**STRBP (Spermatid perinuclear RNA-binding protein) in Gallus gallus**

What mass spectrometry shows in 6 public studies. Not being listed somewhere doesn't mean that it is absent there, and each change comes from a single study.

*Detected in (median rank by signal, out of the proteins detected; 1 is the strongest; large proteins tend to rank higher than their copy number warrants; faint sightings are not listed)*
- midbrain  no. 470 of 5800 (1 study)
- brain  no. 980 of 6300 (1 study)
- chondrogenic micromass culture  no. 1500 of 5900 (1 study)
- liver  no. 1600 of 5300 (1 study)
- DT40 cells  no. 2600 of 5100 (2 studies, 1400 to 3800)

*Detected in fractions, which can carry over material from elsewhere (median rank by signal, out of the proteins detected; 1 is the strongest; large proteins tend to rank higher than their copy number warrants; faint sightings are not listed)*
- DT40 cells, chromatin  no. 1200 of 4200 (1 study)

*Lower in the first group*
- day 15 vs day 1 of chondrogenic culture — chondrogenic micromass cultures from chicken embryonic limb bud chondroprogenitor cells — 2.3x (n=3)